== CD2AP, CD2-associated protein in Equus caballus ==

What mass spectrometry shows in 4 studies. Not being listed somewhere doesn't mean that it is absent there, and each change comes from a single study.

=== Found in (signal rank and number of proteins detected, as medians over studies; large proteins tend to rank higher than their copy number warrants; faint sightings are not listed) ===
endometrium [no. 1100 of 2000 (1 study)]
superficial digital flexor tendon [no. 1800 of 4600 (1 study)]
common digital extensor tendon [no. 1700 of 3800 (1 study)]
right atrium [no. 2100 of 4800 (1 study)]
deep digital flexor tendon [no. 1900 of 3900 (1 study)]
left ventricle [no. 2100 of 4500 (1 study)]
right ventricle [no. 2200 of 4600 (1 study)]
left atrium [no. 2300 of 4500 (1 study)]
myofibroblasts [no. 2100 of 3200 (1 study)]